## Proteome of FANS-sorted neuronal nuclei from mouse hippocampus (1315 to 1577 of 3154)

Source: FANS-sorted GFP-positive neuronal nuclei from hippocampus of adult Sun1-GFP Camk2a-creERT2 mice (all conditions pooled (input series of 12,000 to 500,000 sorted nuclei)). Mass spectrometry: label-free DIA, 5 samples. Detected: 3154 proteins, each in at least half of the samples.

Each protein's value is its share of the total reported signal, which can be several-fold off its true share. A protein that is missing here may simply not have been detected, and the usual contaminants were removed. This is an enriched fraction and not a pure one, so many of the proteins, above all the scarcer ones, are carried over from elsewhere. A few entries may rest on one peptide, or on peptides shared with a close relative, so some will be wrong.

E3 ubiquitin-protein ligase RBX1 (Rbx1): 36 ppm, found in 3 of 5; Pumilio homolog 3 (Pum3): 36 ppm; PWWP domain-containing protein 2A (Pwwp2a): 36 ppm; Isoform of P70318, Tia1 cytotoxic granule-associated RNA binding protein-like 1 (Tial1): 36 ppm; KRR1 small subunit processome component homolog (Krr1): 36 ppm; Isoform of Q3UIX4, Serine and arginine-rich splicing factor 11 (Srsf11): 36 ppm; Nucleoporin NUP188 (Nup188): 36 ppm, found in 4 of 5; Succinate dehydrogenase [ubiquinone] iron-sulfur subunit, mitochondrial (Sdhb): 36 ppm; Pyridoxal kinase (Pdxk): 36 ppm, found in 4 of 5; Cyclin-dependent kinase 2-associated protein 1 (Cdk2ap1): 35 ppm, found in 4 of 5; T-complex protein 1 subunit epsilon (Cct5): 35 ppm; Importin subunit alpha-4 (Kpna3): 35 ppm; Breast cancer metastasis-suppressor 1-like protein (Brms1l): 35 ppm; Isoform of E9Q2I4, Mitotic deacetylase associated SANT domain protein (Mideas): 35 ppm; Phosphatidylinositol 5-phosphate 4-kinase type-2 beta (Pip4k2b): 35 ppm; Calpain-5 (Capn5): 35 ppm; ATP-dependent RNA helicase DHX8 (Dhx8): 35 ppm; Poly(U)-binding-splicing factor PUF60 (Puf60): 35 ppm.
Isoform of Q0VF55, Calcium-transporting ATPase (Atp2b3): 35 ppm; Symplekin (Sympk): 35 ppm, found in 4 of 5; Transcription elongation regulator 1 (Tcerg1): 35 ppm; Cleavage and polyadenylation specificity factor subunit 5 (Nudt21): 35 ppm; Neutral alpha-glucosidase AB (Ganab): 35 ppm; mRNA turnover protein 4 homolog (Mrto4): 35 ppm; Telomere-associated protein RIF1 (Rif1): 35 ppm; Zinc finger protein 646 (Zfp646): 35 ppm; Menin (Men1): 35 ppm; Calpain-2 catalytic subunit (Capn2): 35 ppm; Small ribosomal subunit protein uS2 (Rpsa): 34 ppm; Splicing factor C9orf78 homolog (Q3TQI7): 34 ppm; pre-mRNA 3' end processing protein WDR33 (Wdr33): 34 ppm; Isoform of A0A087WQ44, Snf2-related CREBBP activator protein (Srcap): 34 ppm; Visinin-like protein 1 (Vsnl1): 34 ppm, found in 4 of 5; Zinc finger protein 644 (Zfp644): 34 ppm; Ubiquitin carboxyl-terminal hydrolase 39 (Usp39): 34 ppm, found in 4 of 5; Neurobeachin (Nbea): 34 ppm.
Zinc finger protein 219 (Znf219): 34 ppm; Rab11 family-interacting protein 5 (Rab11fip5): 34 ppm; Protein HIRA (Hira): 34 ppm; CBP80/20-dependent translation initiation factor (Ctif): 34 ppm; V-type proton ATPase subunit C 1 (Atp6v1c1): 34 ppm; Glutaminase kidney isoform, mitochondrial (Gls): 34 ppm; Nucleolar pre-ribosomal-associated protein 1 (Urb1): 34 ppm; Putative RNA-binding protein Luc7-like 2 (Luc7l2): 34 ppm; Microtubule cross-linking factor 3 (Mtcl3): 34 ppm; Voltage-dependent L-type calcium channel subunit beta-4 (Cacnb4): 34 ppm; Ribosome biogenesis protein WDR12 (Wdr12): 34 ppm; Solute carrier family 2, facilitated glucose transporter member 1 (Slc2a1): 34 ppm; Mitochondrial import inner membrane translocase subunit Tim10 (Timm10): 34 ppm; Actin-related protein 2/3 complex subunit 5 (Arpc5): 34 ppm; Guanine nucleotide-binding protein-like 3 (Gnl3): 34 ppm, found in 4 of 5; Mortality factor 4-like protein 2 (Morf4l2): 34 ppm; Rabphilin-3A (Rph3a): 34 ppm; Peptidylprolyl isomerase domain and WD repeat-containing protein 1 (Ppwd1): 34 ppm.
U3 small nucleolar RNA-associated protein 15 homolog (Utp15): 34 ppm, found in 4 of 5; Isoform of Q6ZPZ3, Zinc finger CCCH-type containing 4 (Zc3h4): 34 ppm; Phosphatase and actin regulator 1 (Phactr1): 34 ppm; Periodic tryptophan protein 2 homolog (Pwp2): 34 ppm; E3 SUMO-protein ligase CBX4 (Cbx4): 34 ppm; Versican core protein (Vcan): 34 ppm; Constitutive coactivator of peroxisome proliferator-activated receptor gamma (Fam120b): 33 ppm, found in 4 of 5; Serine/threonine-protein kinase DCLK1 (Dclk1): 33 ppm; Oxidation resistance protein 1 (Oxr1): 33 ppm; ATP synthase peripheral stalk subunit F6, mitochondrial (Atp5pf): 33 ppm, found in 4 of 5; Transcription initiation factor TFIID subunit 7 (Taf7): 33 ppm, found in 4 of 5; Protein SET (Set): 33 ppm; Thioredoxin-dependent peroxide reductase, mitochondrial (Prdx3): 33 ppm; cGMP-dependent 3',5'-cyclic phosphodiesterase (Pde2a): 33 ppm, found in 4 of 5; Putative RNA-binding protein Luc7-like 1 (Luc7l): 33 ppm, found in 4 of 5; Annexin A2 (Anxa2): 33 ppm; Solute carrier family 12 member 5 (Slc12a5): 33 ppm; Coiled-coil domain-containing protein 12 (Ccdc12): 33 ppm.
Glutathione S-transferase Mu 1 (Gstm1): 33 ppm; Hepatoma-derived growth factor-related protein 2 (Hdgfl2): 33 ppm; Ubiquitin thioesterase OTUB1 (Otub1): 33 ppm, found in 4 of 5; Reticulon-1 (Rtn1): 33 ppm; ATP-dependent DNA/RNA helicase DHX36 (Dhx36): 33 ppm; Ras-related protein Rab-1B (Rab1b): 33 ppm; Disks large-associated protein 4 (Dlgap4): 33 ppm; Zinc finger and BTB domain-containing protein 7A (Zbtb7a): 33 ppm; Transcription initiation factor TFIID subunit 1 (Taf1): 33 ppm; BUD13 homolog (Bud13): 33 ppm; Isoform of Q8C092, TATA-box binding protein associated factor 5 (Taf5): 33 ppm, found in 4 of 5; Potassium voltage-gated channel subfamily KQT member 2 (Kcnq2): 33 ppm; T-complex protein 1 subunit theta (Cct8): 33 ppm; Signal-induced proliferation-associated 1-like protein 1 (Sipa1l1): 33 ppm; Flotillin-2 (Flot2): 33 ppm; NF-kappa-B-activating protein (Nkap): 32 ppm; Mediator of RNA polymerase II transcription subunit 26 (Med26): 32 ppm; Zinc finger protein ubi-d4 (Dpf2): 32 ppm.
Brevican core protein (Bcan): 32 ppm; Mitochondrial proton/calcium exchanger protein (Letm1): 32 ppm; BRD4-interacting chromatin-remodeling complex-associated protein (Bicra): 32 ppm; NADH dehydrogenase [ubiquinone] 1 alpha subcomplex subunit 7 (Ndufa7): 32 ppm; Diacylglycerol kinase beta (Dgkb): 32 ppm; Transcription factor 12 (Tcf12): 32 ppm; Isoform of Q9D8Y0, EF hand domain containing 2 (Efhd2): 32 ppm; Calmodulin-regulated spectrin-associated protein 3 (Camsap3): 32 ppm; ATP-dependent RNA helicase DDX39A (Ddx39a): 32 ppm, found in 4 of 5; Zinc finger protein 292 (Zfp292): 32 ppm; Excitatory amino acid transporter 1 (Slc1a3): 32 ppm; Mitochondrial import receptor subunit TOM70 (Tomm70): 32 ppm; Sphingomyelin phosphodiesterase 4 (Smpd4): 32 ppm; Sideroflexin-1 (Sfxn1): 32 ppm; Nucleolar protein 9 (Nop9): 32 ppm, found in 4 of 5; Nucleosome assembly protein 1-like 4 (Nap1l4): 32 ppm; Leucine-rich glioma-inactivated protein 1 (Lgi1): 32 ppm; YEATS domain-containing protein 2 (Yeats2): 32 ppm.
Calnexin (Canx): 32 ppm; DNA-directed RNA polymerase II subunit GRINL1A (Polr2m): 32 ppm; T-complex protein 1 subunit zeta (Cct6a): 32 ppm; NEDD4-binding protein 2-like 2 (N4bp2l2): 32 ppm; DnaJ homolog subfamily C member 11 (Dnajc11): 32 ppm; ATP-dependent RNA helicase DDX24 (Ddx24): 32 ppm; General transcription factor IIF subunit 2 (Gtf2f2): 32 ppm, found in 4 of 5; Voltage-dependent L-type calcium channel subunit beta-3 (Cacnb3): 31 ppm; Exosome complex component RRP40 (Exosc3): 31 ppm, found in 4 of 5; Proteasome subunit alpha type-6 (Psma6): 31 ppm; Phospholipid hydroperoxide glutathione peroxidase GPX4 (Gpx4): 31 ppm; Ubiquitin-like protein NEDD8 (Nedd8): 31 ppm, found in 4 of 5; Deoxynucleotidyltransferase terminal-interacting protein 1 (Dnttip1): 31 ppm; L-lactate dehydrogenase A chain (Ldha): 31 ppm; Actin-binding LIM protein 1 (Ablim1): 31 ppm; Histone acetyltransferase KAT6B (Kat6b): 31 ppm; CUGBP Elav-like family member 4 (Celf4): 31 ppm; Transaldolase (Taldo1): 31 ppm.
Zinc finger protein ZFP2 (Zfp2): 31 ppm; Zinc finger and BTB domain-containing protein 11 (Zbtb11): 31 ppm; Cadherin-10 (Cdh10): 31 ppm, found in 4 of 5; Microtubule-associated protein 1 light chain 3 beta (Map1lc3b): 31 ppm, found in 3 of 5; STING ER exit protein (Steep1): 31 ppm; WD repeat-containing protein 47 (Wdr47): 31 ppm; DOMON domain-containing protein FRRS1L (Frrs1l): 31 ppm; Transcription initiation factor TFIID subunit 8 (Taf8): 31 ppm; Somatostatin (Sst): 31 ppm; E3 ubiquitin-protein ligase TRIM35 (Trim35): 31 ppm; Parkinson disease protein 7 homolog (Park7): 30 ppm; Peroxiredoxin-like 2A (Prxl2a): 30 ppm; oxoglutarate dehydrogenase (succinyl-transferring) (Ogdhl): 30 ppm; Smad nuclear-interacting protein 1 (Snip1): 30 ppm; Cleavage and polyadenylation specificity factor subunit 3 (Cpsf3): 30 ppm; Neutral cholesterol ester hydrolase 1 (Nceh1): 30 ppm; Hydroperoxide isomerase ALOXE3 (Aloxe3): 30 ppm, found in 3 of 5; Transcription factor MafG (Mafg): 30 ppm, found in 4 of 5.
MAP/microtubule affinity-regulating kinase 4 (Mark4): 30 ppm; U3 small nucleolar RNA-associated protein NOL7 (Nol7): 30 ppm; Copine-6 (Cpne6): 30 ppm; Inhibitor of growth protein 3 (Ing3): 30 ppm; Pyruvate carboxylase, mitochondrial (Pc): 30 ppm; Polycomb protein SCMH1 (Scmh1): 30 ppm, found in 4 of 5; E3 ubiquitin-protein ligase Jade-2 (Jade2): 30 ppm; Macrophage migration inhibitory factor (Mif): 30 ppm, found in 3 of 5; Sin3 histone deacetylase corepressor complex component SDS3 (Suds3): 30 ppm; Double-stranded RNA-binding protein Staufen homolog 2 (Stau2): 30 ppm; Isoform of Q8BRV5, RIKEN cDNA 2900026A02 gene (2900026A02Rik): 30 ppm, found in 4 of 5; Isoform of P62717, Ribosomal protein L18A (Rpl18a): 30 ppm; Mitogen-activated protein kinase 3 (Mapk3): 30 ppm, found in 4 of 5; Nucleolar complex protein 4 homolog (Noc4l): 29 ppm, found in 3 of 5; Calcium-responsive transactivator (Ss18l1): 29 ppm; General transcription factor 3C polypeptide 2 (Gtf3c2): 29 ppm, found in 4 of 5; WD repeat-containing protein 75 (Wdr75): 29 ppm; Probable ATP-dependent RNA helicase DDX41 (Ddx41): 29 ppm.
Cleavage stimulation factor subunit 3 (Cstf3): 29 ppm; ATP-dependent 6-phosphofructokinase, liver type (Pfkl): 29 ppm; Fascin (Fscn1): 29 ppm; Lysine-specific demethylase 9 (Rsbn1): 29 ppm; Metabotropic glycine receptor (Gpr158): 29 ppm; MAX gene-associated protein (Mga): 29 ppm; Atlastin-1 (Atl1): 29 ppm; Bromodomain-containing protein 4 (Brd4): 29 ppm; Far upstream element (FUSE) binding protein 3 (Fubp3): 29 ppm; Gelsolin (Gsn): 29 ppm; Apolipoprotein A-II (Apoa2): 29 ppm; RNA-binding protein 4 (Rbm4): 28 ppm; Cytosolic acyl coenzyme A thioester hydrolase (Acot7): 28 ppm; Ubiquitin-like FUBI-ribosomal protein eS30 fusion protein (Fau): 28 ppm, found in 4 of 5; F-box-like/WD repeat-containing protein TBL1XR1 (Tbl1xr1): 28 ppm; WD repeat-containing protein 48 (Wdr48): 28 ppm; Small ribosomal subunit protein uS14 (Rps29): 28 ppm, found in 3 of 5; Peregrin (Brpf1): 28 ppm.
Lactoylglutathione lyase (Glo1): 28 ppm, found in 4 of 5; PCI domain-containing protein 2 (Pcid2): 28 ppm; Bifunctional purine biosynthesis protein ATIC (Atic): 28 ppm, found in 3 of 5; Nitric oxide synthase-interacting protein (Nosip): 28 ppm; Voltage-gated potassium channel subunit beta-2 (Kcnab2): 28 ppm; Exosome complex exonuclease RRP42 (Exosc7): 28 ppm; WD repeat-containing protein 18 (Wdr18): 28 ppm; Homer protein homolog 2 (Homer2): 28 ppm; Calcium/calmodulin-dependent protein kinase type 1D (Camk1d): 28 ppm; CLK4-associating serine/arginine rich protein (Clasrp): 28 ppm; DDB1- and CUL4-associated factor 7 (Dcaf7): 28 ppm; Rootletin (Crocc): 28 ppm; Amyloid-beta precursor protein (App): 28 ppm, found in 4 of 5; Bromodomain adjacent to zinc finger domain protein 2A (Baz2a): 28 ppm; ARL14 effector protein (Arl14ep): 28 ppm; DCC-interacting protein 13-alpha (Appl1): 28 ppm; ATP-dependent 6-phosphofructokinase, muscle type (Pfkm): 28 ppm; NADH dehydrogenase [ubiquinone] 1 beta subcomplex subunit 11, mitochondrial (Ndufb11): 28 ppm.
Cytoskeleton-associated protein 4 (Ckap4): 28 ppm; Ephrin type-A receptor 4 (Epha4): 28 ppm; Phosphatidylinositol transfer protein alpha isoform (Pitpna): 28 ppm; BRD4-interacting chromatin-remodeling complex-associated protein-like (Bicral): 28 ppm; Large ribosomal subunit protein uL16 (Rpl10): 28 ppm; Small ribosomal subunit protein uS3 (Rps3): 28 ppm; Arf-GAP domain and FG repeat-containing protein 1 (Agfg1): 28 ppm; PWWP domain-containing DNA repair factor 3A (Pwwp3a): 28 ppm; Armadillo repeat-containing protein 1 (Armc1): 27 ppm; KH domain-containing RNA-binding protein QKI (Qki): 27 ppm; Protein disulfide-isomerase A3 (Pdia3): 27 ppm; DnaJ homolog subfamily B member 6 (Dnajb6): 27 ppm; Histone-lysine N-methyltransferase 2D (Kmt2d): 27 ppm; Puromycin-sensitive aminopeptidase (Npepps): 27 ppm; SWI/SNF-related matrix-associated actin-dependent regulator of chromatin subfamily A member 1 (Smarca1): 27 ppm; Early growth response protein 3 (Egr3): 27 ppm; Isoform of Q62417, Sorbin and SH3 domain containing 1 (Sorbs1): 27 ppm; Death domain-associated protein 6 (Daxx): 27 ppm.
Cofilin-2 (Cfl2): 27 ppm, found in 4 of 5; Breakpoint cluster region protein (Bcr): 27 ppm; Zinc finger protein 711 (Znf711): 27 ppm, found in 4 of 5; Lactotransferrin (Ltf): 27 ppm, found in 4 of 5; 14-3-3 protein theta (Ywhaq): 27 ppm; Dynein light chain roadblock-type 1 (Dynlrb1): 27 ppm; MAP7 domain-containing protein 1 (Map7d1): 27 ppm, found in 4 of 5; WD repeat-containing protein 74 (Wdr74): 27 ppm; Glycerophosphocholine cholinephosphodiesterase ENPP6 (Enpp6): 27 ppm; cAMP-dependent protein kinase type II-beta regulatory subunit (Prkar2b): 27 ppm; Transmembrane protein 11, mitochondrial (Tmem11): 27 ppm; NADH dehydrogenase [ubiquinone] 1 beta subcomplex subunit 6 (Ndufb6): 27 ppm, found in 3 of 5; Serine/threonine-protein kinase 24 (Stk24): 27 ppm; Isoform of Q61909, RUNX1 translocation partner 1 (Runx1t1): 27 ppm; Neurite extension and migration factor (Nexmif): 27 ppm; Protein TASOR 2 (Tasor2): 27 ppm; Phytanoyl-CoA hydroxylase-interacting protein (Phyhip): 27 ppm; Glutamine amidotransferase-like class 1 domain-containing protein 3, mitochondrial (Gatd3): 27 ppm.
Enhancer of polycomb homolog 1 (Epc1): 27 ppm; UBX domain-containing protein 6 (Ubxn6): 27 ppm, found in 4 of 5; Histone acetyltransferase KAT6A (Kat6a): 27 ppm; Zinc finger protein 445 (Znf445): 27 ppm; Large ribosomal subunit protein eL42 (Rpl36a): 27 ppm; Histone H2B type 2-E (H2bc21): 27 ppm; Probable ribosome biogenesis protein RLP24 (Rsl24d1): 27 ppm; Ferrochelatase, mitochondrial (Fech): 27 ppm; Pre-mRNA-splicing factor ISY1 homolog (Isy1): 27 ppm; SUN domain-containing protein 2 (Sun2): 27 ppm; Myotrophin (Mtpn): 26 ppm, found in 4 of 5; Sentrin-specific protease 2 (Senp2): 26 ppm; Junctophilin-4 (Jph4): 26 ppm; Transcriptional repressor protein YY1 (Yy1): 26 ppm; cAMP-dependent protein kinase type I-beta regulatory subunit (Prkar1b): 26 ppm; Superoxide dismutase [Mn], mitochondrial (Sod2): 26 ppm; Elongation factor 1-delta (Eef1d): 26 ppm; Kalirin (Kalrn): 26 ppm.
Rab GDP dissociation inhibitor alpha (Gdi1): 26 ppm; DNA-binding protein RFX2 (Rfx2): 26 ppm, found in 4 of 5; Transcription initiation factor TFIID subunit 3 (Taf3): 26 ppm; RNA-binding protein 12B-A (Rbm12b1): 26 ppm; Succinate-semialdehyde dehydrogenase, mitochondrial (Aldh5a1): 26 ppm; Actin-related protein 2/3 complex subunit 3 (Arpc3): 26 ppm; Abl interactor 2 (Abi2): 26 ppm; Syntaxin-binding protein 5 (Stxbp5): 26 ppm; Kinesin-like protein KIF2A (Kif2a): 26 ppm; Plexin-A4 (Plxna4): 26 ppm; Isoform of Q6P8I4, PEST proteolytic signal-containing nuclear protein (Pcnp): 26 ppm.